**Pseudomonas aeruginosa 3-isopropylmalate dehydratase large subunit (PA2756)**

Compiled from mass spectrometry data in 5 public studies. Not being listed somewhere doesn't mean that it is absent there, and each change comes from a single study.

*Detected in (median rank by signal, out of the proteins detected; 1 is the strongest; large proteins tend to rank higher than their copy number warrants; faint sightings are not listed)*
- cultured cells (Pseudomonas aeruginosa with Pseudomonas phage WCHPA-P1) — rank 1600 of 3400 (1 study)
- cultured cells — rank 2100 of 3800 (4 studies, 1700 to 2200)
- cultured cells (Pseudomonas aeruginosa with Pseudomonas phage phiKZ) — rank 2300 of 3300 (1 study)

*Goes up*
- Pseudomonas aeruginosa PAO1 cells | 10 µM D3 vs DMSO | 1.5x (n=4)